**LOC100305587, 40S ribosomal protein S19, Glycine max [C6SVR8]**

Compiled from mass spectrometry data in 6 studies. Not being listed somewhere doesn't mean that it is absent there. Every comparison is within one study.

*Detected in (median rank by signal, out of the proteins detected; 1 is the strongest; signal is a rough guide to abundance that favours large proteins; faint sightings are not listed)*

seed [no. 84 of 3500 (1 study)]
radicle [no. 89 of 3100 (1 study)]
alternative protein food [no. 190 of 4300 (1 study)]
root [no. 250 of 5500 (1 study)]
tofu [no. 290 of 1300 (1 study)]
leaf [no. 760 of 7200 (1 study)]
tempeh (microbial community with Glycine max) [no. 490 of 1100 (1 study)]
miso (microbial community with Glycine max) [no. 610 of 1200 (1 study)]